**Solanum lycopersicum Uncharacterized protein (LOC101267652)**

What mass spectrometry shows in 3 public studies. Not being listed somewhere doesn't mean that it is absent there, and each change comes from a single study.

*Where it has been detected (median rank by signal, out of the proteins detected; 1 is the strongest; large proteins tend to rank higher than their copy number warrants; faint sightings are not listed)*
* leaf  no. 1000 of 2100 (1 study)
* stamen  no. 1200 of 2100 (1 study)

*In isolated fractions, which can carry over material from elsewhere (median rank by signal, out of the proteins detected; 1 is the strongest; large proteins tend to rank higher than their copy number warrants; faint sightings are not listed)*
* phloem exudate  no. 290 of 1900 (1 study)